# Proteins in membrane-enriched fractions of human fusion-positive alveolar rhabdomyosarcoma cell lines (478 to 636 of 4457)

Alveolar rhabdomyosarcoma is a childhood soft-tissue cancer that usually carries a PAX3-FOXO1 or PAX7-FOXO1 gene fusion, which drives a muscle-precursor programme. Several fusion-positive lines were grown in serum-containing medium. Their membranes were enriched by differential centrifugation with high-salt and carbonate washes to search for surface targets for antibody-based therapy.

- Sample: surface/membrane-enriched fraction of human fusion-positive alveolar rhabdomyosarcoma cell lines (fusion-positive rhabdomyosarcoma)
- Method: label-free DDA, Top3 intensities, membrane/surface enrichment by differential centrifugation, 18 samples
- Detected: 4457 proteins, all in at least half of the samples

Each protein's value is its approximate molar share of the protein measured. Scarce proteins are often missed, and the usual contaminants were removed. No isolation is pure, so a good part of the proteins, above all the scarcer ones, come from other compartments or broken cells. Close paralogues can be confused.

| Rank | Gene name | Protein | Share (ppm) | Seen in | Usual location |
| --- | --- | --- | --- | --- | --- |
| 478 | PRDX1 | Peroxiredoxin-1 | 270 | 18/18 | cytoplasm and melanosome |
| 479 | HNRNPF | Heterogeneous nuclear ribonucleoprotein F | 270 | 18/18 | nucleus and nucleoplasm |
| 480 | XPO1 | Exportin-1 | 270 | 18/18 | cytoplasm and nucleus |
| 481 | EPHA2 | Ephrin type-A receptor 2 | 270 | 18/18 | cell membrane and cell projection |
| 482 | SRSF1 | Serine/arginine-rich splicing factor 1 | 270 | 18/18 | cytoplasm and nucleus |
| 483 | TMX1 | Thioredoxin-related transmembrane protein 1 | 270 | 18/18 | endoplasmic reticulum and mitochondrion |
| 484 | CD9 | CD9 antigen | 270 | 18/18 | cell membrane and membrane |
| 485 | CNP | 2',3'-cyclic-nucleotide 3'-phosphodiesterase | 270 | 18/18 | membrane and melanosome |
| 486 | FASN | Fatty acid synthase | 270 | 18/18 | cytoplasm and melanosome |
| 487 | VPS35 | Vacuolar protein sorting-associated protein 35 | 270 | 18/18 | cytoplasm and membrane |
| 488 | UPF1 | Regulator of nonsense transcripts 1 | 270 | 18/18 | cytoplasm and p-body |
| 489 | HNRNPH2 | Heterogeneous nuclear ribonucleoprotein H2 | 270 | 18/18 | nucleus and nucleoplasm |
| 490 | IPO5 | Importin-5 | 270 | 18/18 | cytoplasm and nucleus |
| 491 | TMEM43 | Transmembrane protein 43 | 270 | 18/18 | endoplasmic reticulum and nucleus |
| 492 | SHMT2 | Serine hydroxymethyltransferase, mitochondrial | 270 | 18/18 | mitochondrion and cytoplasm |
| 493 | GOSR2 | Golgi SNAP receptor complex member 2 | 270 | 18/18 | Golgi and endoplasmic reticulum |
| 494 | CPSF6 | Cleavage and polyadenylation specificity factor subunit 6 | 270 | 18/18 | nucleus and nucleoplasm |
| 495 | CNN3 | Calponin-3 | 270 | 18/18 |  |
| 496 | YWHAG | 14-3-3 protein gamma | 270 | 18/18 | cytoplasm and cytosol |
| 497 | ABCE1 | ATP-binding cassette sub-family E member 1 | 270 | 18/18 | cytoplasm and mitochondrion |
| 498 | SELENOI | Ethanolaminephosphotransferase 1 | 270 | 18/18 | endoplasmic reticulum |
| 499 | COPS2 | COP9 signalosome complex subunit 2 | 270 | 18/18 | cytoplasm and nucleus |
| 500 | MTCH2 | Mitochondrial carrier homolog 2 | 260 | 18/18 | mitochondrion |
| 501 | HK1 | Hexokinase-1 | 260 | 18/18 | mitochondrion and cytoplasm |
| 502 | HSP90AB2P | Putative heat shock protein HSP 90-beta 2 | 260 | 18/18 | cytoplasm |
| 503 | ATP1B1 | Sodium/potassium-transporting ATPase subunit beta-1 | 260 | 18/18 | cell membrane and apical cell membrane |
| 504 | SLC39A14 | Metal cation symporter ZIP14 | 260 | 18/18 | cell membrane and apical cell membrane |
| 505 | ANP32B | Acidic leucine-rich nuclear phosphoprotein 32 family member B | 260 | 18/18 | nucleus and cytoplasm |
| 506 | TPR | Nucleoprotein TPR | 260 | 18/18 | nucleus and nuclear pore complex |
| 507 | CAPRIN1 | Caprin-1 | 260 | 17/18 | cytoplasm and cytoplasmic ribonucleoprotein granule |
| 508 | RBM14 | RNA-binding protein 14 | 260 | 18/18 | nucleus and nucleolus |
| 509 | SAFB | Scaffold attachment factor B1 | 260 | 18/18 | nucleus |
| 510 | CTPS1 | CTP synthase 1 | 260 | 18/18 | cytoplasm and cytosol |
| 511 | SEPTIN2 | Septin-2 | 260 | 18/18 | cytoplasm and cytoskeleton |
| 512 | SRP68 | Signal recognition particle subunit SRP68 | 250 | 18/18 | cytoplasm and nucleus |
| 513 | EIF5B | Eukaryotic translation initiation factor 5B | 250 | 18/18 | cytoplasm |
| 514 | DNAJA2 | DnaJ homolog subfamily A member 2 | 250 | 18/18 | membrane |
| 515 | H2AC6/H2AC25/H2AC4 | Histone H2A type 1-C | 250 | 18/18 | nucleus and chromosome |
| 516 | ARL6IP5 | PRA1 family protein 3 | 250 | 18/18 | endoplasmic reticulum and cell membrane |
| 517 | SNRPD3 | Small nuclear ribonucleoprotein Sm D3 | 250 | 18/18 | cytoplasm and cytosol |
| 518 | RHOA | Transforming protein RhoA | 250 | 18/18 | cell membrane and cytoplasm |
| 519 | FARSB | Phenylalanine--tRNA ligase beta subunit | 250 | 18/18 | cytoplasm |
| 520 | GOSR1 | Golgi SNAP receptor complex member 1 | 250 | 18/18 | Golgi |
| 521 | RUVBL2 | RuvB-like 2 | 250 | 18/18 | nucleus and nucleoplasm |
| 522 | GNAS | Guanine nucleotide-binding protein G(s) subunit alpha isoforms short | 250 | 18/18 | cell membrane |
| 523 | AUP1 | Lipid droplet-regulating VLDL assembly factor AUP1 | 250 | 18/18 | endoplasmic reticulum and lipid droplet |
| 524 | SEC23IP | SEC23-interacting protein | 250 | 18/18 | cytoplasmic vesicle and copii-coated vesicle membrane |
| 525 | SRI | Sorcin | 240 | 18/18 | cytoplasm and sarcoplasmic reticulum membrane |
| 526 | RPL38 | Large ribosomal subunit protein eL38 | 240 | 18/18 | cytoplasm |
| 527 | ATP6V0A1 | V-type proton ATPase 116 kDa subunit a 1 | 240 | 18/18 | cytoplasmic vesicle and clathrin-coated vesicle membrane |
| 528 | SEPTIN7 | Septin-7 | 240 | 18/18 | cytoplasm and chromosome |
| 529 | CELF2 | CUGBP Elav-like family member 2 | 240 | 18/18 | nucleus and cytoplasm |
| 530 | SSR4 | Translocon-associated protein subunit delta | 240 | 18/18 | endoplasmic reticulum |
| 531 | TOMM40 | Mitochondrial import receptor subunit TOM40 homolog | 240 | 18/18 | mitochondrion |
| 532 | RPL29 | Large ribosomal subunit protein eL29 | 240 | 18/18 | cytoplasm |
| 533 | GALNT7 | N-acetylgalactosaminyltransferase 7 | 240 | 18/18 | Golgi |
| 534 | FKBP8 | Peptidyl-prolyl cis-trans isomerase FKBP8 | 240 | 18/18 | mitochondrion |
| 535 | AGPS | Alkyldihydroxyacetonephosphate synthase, peroxisomal | 240 | 18/18 | peroxisome |
| 536 | PSPC1 | Paraspeckle component 1 | 240 | 18/18 | nucleus and nucleolus |
| 537 | PELP1 | Proline-, glutamic acid- and leucine-rich protein 1 | 240 | 18/18 | nucleus and nucleolus |
| 538 | STX8 | Syntaxin-8 | 240 | 18/18 | membrane |
| 539 | ANP32A | Acidic leucine-rich nuclear phosphoprotein 32 family member A | 240 | 18/18 | nucleus and cytoplasm |
| 540 | MAN2A1 | Alpha-mannosidase 2 | 240 | 18/18 | Golgi |
| 541 | COPS6 | COP9 signalosome complex subunit 6 | 240 | 18/18 | nucleus and cytoplasm |
| 542 | TPD52L2 | Tumor protein D54 | 240 | 18/18 |  |
| 543 | BAX | Apoptosis regulator BAX | 240 | 18/18 | mitochondrion and cytoplasm |
| 544 | FMR1 | Fragile X messenger ribonucleoprotein 1 | 240 | 18/18 | cytoplasm and cytoplasmic ribonucleoprotein granule |
| 545 | SCFD1 | Sec1 family domain-containing protein 1 | 240 | 18/18 | cytoplasm and endoplasmic reticulum |
| 546 | PIP4P2 | Type 2 phosphatidylinositol 4,5-bisphosphate 4-phosphatase | 240 | 18/18 | late endosome membrane and lysosome |
| 547 | SCAMP4 | Secretory carrier-associated membrane protein 4 | 240 | 18/18 | membrane |
| 548 | NUCB1 | Nucleobindin-1 | 240 | 18/18 | Golgi and cytoplasm |
| 549 | UQCRC1 | Cytochrome b-c1 complex subunit 1, mitochondrial | 240 | 18/18 | mitochondrion |
| 550 | PLD3 | 5'-3' exonuclease PLD3 | 230 | 18/18 | endoplasmic reticulum and lysosome |
| 551 | SRP54 | Signal recognition particle subunit SRP54 | 230 | 18/18 | nucleus and cytoplasm |
| 552 | U2AF1 | Splicing factor U2AF 35 kDa subunit | 230 | 18/18 | nucleus |
| 553 | RBBP4 | Histone-binding protein RBBP4 | 230 | 18/18 | nucleus and chromosome |
| 554 | STAU1 | Double-stranded RNA-binding protein Staufen homolog 1 | 230 | 18/18 | cytoplasm and rough endoplasmic reticulum |
| 555 | CDK1 | Cyclin-dependent kinase 1 | 230 | 18/18 | nucleus and cytoplasm |
| 556 | DDB1 | DNA damage-binding protein 1 | 230 | 18/18 | cytoplasm and nucleus |
| 557 | PTK7 | Inactive tyrosine-protein kinase 7 | 230 | 18/18 | membrane and cell junction |
| 558 | ERGIC2 | Endoplasmic reticulum-Golgi intermediate compartment protein 2 | 230 | 18/18 | endoplasmic reticulum and Golgi |
| 559 | YIPF3 | Protein YIPF3 | 230 | 18/18 | cell membrane and cytoplasm |
| 560 | SMC1A | Structural maintenance of chromosomes protein 1A | 230 | 18/18 | nucleus and chromosome |
| 561 | PIGS | GPI-anchor transamidase component PIGS | 230 | 18/18 | endoplasmic reticulum |
| 562 | MT-CO2 | Cytochrome c oxidase subunit 2 | 230 | 18/18 | mitochondrion |
| 563 | ENO1 | Alpha-enolase | 230 | 18/18 | cytoplasm and cell membrane |
| 564 | DCTN1 | Dynactin subunit 1 | 230 | 18/18 | cytoplasm and cytoskeleton |
| 565 | KHSRP | Far upstream element-binding protein 2 | 230 | 18/18 | nucleus and cytoplasm |
| 566 | MARCKS | Myristoylated alanine-rich C-kinase substrate | 230 | 15/18 | cell membrane and cytoplasm |
| 567 | ACP2 | Lysosomal acid phosphatase | 220 | 18/18 | lysosome |
| 568 | SNRPB2 | U2 small nuclear ribonucleoprotein B'' | 220 | 18/18 | nucleus |
| 569 | AP2M1 | AP-2 complex subunit mu | 220 | 18/18 | cell membrane and membrane |
| 570 | FLNC | Filamin-C | 220 | 18/18 | cytoplasm and membrane |
| 571 | CLTA | Clathrin light chain A | 220 | 18/18 | cytoplasmic vesicle membrane and membrane |
| 572 | SNRNP70 | U1 small nuclear ribonucleoprotein 70 kDa | 220 | 18/18 | nucleus and nucleoplasm |
| 573 | NPC1 | NPC intracellular cholesterol transporter 1 | 220 | 18/18 | late endosome membrane and lysosome |
| 574 | GNAI1 | Guanine nucleotide-binding protein G(i) subunit alpha-1 | 220 | 18/18 | nucleus and cytoplasm |
| 575 | SF3A2 | Splicing factor 3A subunit 2 | 220 | 18/18 | nucleus |
| 576 | POLR2B | DNA-directed RNA polymerase II subunit RPB2 | 220 | 18/18 | nucleus |
| 577 | PDIA4 | Protein disulfide-isomerase A4 | 220 | 18/18 | endoplasmic reticulum and melanosome |
| 578 | SMN1 | Survival motor neuron protein | 210 | 18/18 | nucleus and gem |
| 579 | CAVIN1 | Caveolae-associated protein 1 | 210 | 18/18 | membrane and caveola |
| 580 | STX6 | Syntaxin-6 | 210 | 18/18 | Golgi and recycling endosome membrane |
| 581 | MTREX | Exosome RNA helicase MTR4 | 210 | 18/18 | nucleus and nucleoplasm |
| 582 | ITGA6 | Integrin alpha-6 | 210 | 18/18 | cell membrane |
| 583 | NUP155 | Nuclear pore complex protein Nup155 | 210 | 18/18 | nucleus and nuclear pore complex |
| 584 | RPL31 | Large ribosomal subunit protein eL31 | 210 | 18/18 | cytoplasm |
| 585 | BTF3 | Transcription factor BTF3 | 210 | 18/18 | cytoplasm and nucleus |
| 586 | CSNK2A2 | Casein kinase II subunit alpha' | 210 | 18/18 | nucleus and cytoplasm |
| 587 | PON2 | Serum paraoxonase/arylesterase 2 | 210 | 18/18 | membrane |
| 588 | STX5 | Syntaxin-5 | 210 | 18/18 | endoplasmic reticulum and Golgi |
| 589 | TMPO | Lamina-associated polypeptide 2, isoform alpha | 210 | 18/18 | nucleus and chromosome |
| 590 | ZMPSTE24 | CAAX prenyl protease 1 homolog | 210 | 18/18 | endoplasmic reticulum and nucleus |
| 591 | ACTR1A | Alpha-centractin | 210 | 18/18 | cytoplasm and cytoskeleton |
| 592 | DDX1 | ATP-dependent RNA helicase DDX1 | 210 | 18/18 | nucleus and cytoplasm |
| 593 | CHMP6 | Charged multivesicular body protein 6 | 210 | 18/18 | endomembrane system and endosome membrane |
| 594 | SNRPE | Small nuclear ribonucleoprotein E | 210 | 18/18 | cytoplasm and cytosol |
| 595 | ATP5MF | ATP synthase F(0) complex subunit f, mitochondrial | 210 | 18/18 | mitochondrion |
| 596 | HSPA9 | Stress-70 protein, mitochondrial | 210 | 18/18 | mitochondrion and nucleus |
| 597 | PGRMC2 | Membrane-associated progesterone receptor component 2 | 210 | 18/18 | membrane and nucleus |
| 598 | ATP6V1B2 | V-type proton ATPase subunit B, brain isoform | 200 | 18/18 | apical cell membrane and melanosome |
| 599 | HDAC2 | Histone deacetylase 2 | 200 | 18/18 | nucleus and cytoplasm |
| 600 | FAM120A | Constitutive coactivator of PPAR-gamma-like protein 1 | 200 | 18/18 | cytoplasm and cell membrane |
| 601 | RAB5A | Ras-related protein Rab-5A | 200 | 18/18 | cell membrane and early endosome membrane |
| 602 | TMEM205 | Transmembrane protein 205 | 200 | 18/18 | membrane |
| 603 | QSOX2 | Sulfhydryl oxidase 2 | 200 | 18/18 | membrane and secreted |
| 604 | PPP2R1A | Serine/threonine-protein phosphatase 2A 65 kDa regulatory subunit A alpha isoform | 200 | 18/18 | cytoplasm and nucleus |
| 605 | RCC2 | Protein RCC2 | 200 | 18/18 | nucleus and nucleolus |
| 606 | YWHAZ | 14-3-3 protein zeta/delta | 200 | 18/18 | cytoplasm and melanosome |
| 607 | CHCHD3 | MICOS complex subunit MIC19 | 200 | 18/18 | mitochondrion and cytoplasm |
| 608 | SRSF6 | Serine/arginine-rich splicing factor 6 | 200 | 18/18 | nucleus |
| 609 | HP1BP3 | Heterochromatin protein 1-binding protein 3 | 200 | 18/18 | nucleus and chromosome |
| 610 | VAMP7 | Vesicle-associated membrane protein 7 | 200 | 18/18 | cytoplasmic vesicle and secretory vesicle membrane |
| 611 | CD276 | CD276 antigen | 200 | 18/18 | membrane |
| 612 | SCCPDH | Saccharopine dehydrogenase-like oxidoreductase | 200 | 18/18 |  |
| 613 | SACM1L | Phosphatidylinositol-3-phosphatase SAC1 | 200 | 18/18 | endoplasmic reticulum and Golgi |
| 614 | TUFM | Elongation factor Tu, mitochondrial | 200 | 18/18 | mitochondrion |
| 615 | YIF1B | Protein YIF1B | 200 | 18/18 | endoplasmic reticulum and Golgi |
| 616 | CAPZA1 | F-actin-capping protein subunit alpha-1 | 200 | 18/18 | cytoplasm and cytoskeleton |
| 617 | ADAM10 | Disintegrin and metalloproteinase domain-containing protein 10 | 200 | 18/18 | cell membrane and Golgi |
| 618 | EIF4G2 | Eukaryotic translation initiation factor 4 gamma 2 | 200 | 18/18 |  |
| 619 | PLEC | Plectin | 200 | 18/18 | cytoplasm and cytoskeleton |
| 620 | CDC37 | Hsp90 co-chaperone Cdc37 | 200 | 18/18 | cytoplasm |
| 621 | TRAP1 | Heat shock protein 75 kDa, mitochondrial | 200 | 18/18 | mitochondrion |
| 622 | PTGFRN | Prostaglandin F2 receptor negative regulator | 200 | 18/18 | endoplasmic reticulum and Golgi |
| 623 | MMP14 | Matrix metalloproteinase-14 | 190 | 15/18 | cell membrane and melanosome |
| 624 | RAN | GTP-binding nuclear protein Ran | 190 | 18/18 | nucleus and cytoplasm |
| 625 | HRAS | GTPase HRas | 190 | 18/18 | cell membrane and Golgi |
| 626 | AGL | Glycogen debranching enzyme | 190 | 18/18 | cytoplasm |
| 627 | SALL2 | Sal-like protein 2 | 190 | 12/18 | nucleus |
| 628 | MGAT2 | Alpha-1,6-mannosyl-glycoprotein 2-beta-N-acetylglucosaminyltransferase | 190 | 18/18 | Golgi |
| 629 | NCAPG | Condensin complex subunit 3 | 190 | 18/18 | nucleus and cytoplasm |
| 630 | PRXL2A | Peroxiredoxin-like 2A | 190 | 18/18 | cytoplasm and secreted |
| 631 | ECE1 | Endothelin-converting enzyme 1 | 190 | 18/18 | cell membrane |
| 632 | MYADM | Myeloid-associated differentiation marker | 190 | 18/18 | membrane |
| 633 | PODXL | Podocalyxin | 190 | 18/18 | apical cell membrane and cell projection |
| 634 | SPATS2L | SPATS2-like protein | 190 | 18/18 | cytoplasm and nucleus |
| 635 | UBXN4 | UBX domain-containing protein 4 | 190 | 18/18 | endoplasmic reticulum and nucleus |
| 636 | CDC5L | Cell division cycle 5-like protein | 190 | 18/18 | nucleus and cytoplasm |